**Cricetulus griseus I79_018995 (Plasminogen activator inhibitor 1 RNA-binding protein)**

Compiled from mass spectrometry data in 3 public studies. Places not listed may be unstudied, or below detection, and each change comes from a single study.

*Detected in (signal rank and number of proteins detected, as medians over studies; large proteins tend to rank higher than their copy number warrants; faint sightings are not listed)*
- CHO-K1 cells; rank 740 of 4400 (3 studies, 740 to 1100)
- CHO-K1GS cells; rank 850 of 4700 (1 study)

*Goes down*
- non-antibody-producing CHO-K1GS cells grown in shake-flask culture; stationary phase (168 h) vs exponential growth phase (96 h): 1.5x (n=4)